**Zea mays ZEAMMB73_Zm00001d030346 Hsp20/alpha crystallin family protein**

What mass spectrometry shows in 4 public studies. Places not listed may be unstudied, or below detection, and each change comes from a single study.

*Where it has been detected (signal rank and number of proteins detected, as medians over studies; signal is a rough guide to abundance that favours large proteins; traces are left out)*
• leaf (Zea mays with Bipolaris maydis) | rank 140 of 680 (1 study)
• leaf | rank 900 of 1500 (1 study)

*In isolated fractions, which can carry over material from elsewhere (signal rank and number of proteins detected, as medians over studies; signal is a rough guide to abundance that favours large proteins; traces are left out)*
• leaf, depleted of abundant proteins | rank 76 of 2100 (1 study)
• root, soluble fraction | rank 300 of 1100 (1 study)

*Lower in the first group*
• PEG osmotic stress vs control in tolerant line — leaves of popcorn maize seedlings of the osmotic-tolerant inbred line 1824-2 — 2.5-fold (n=3)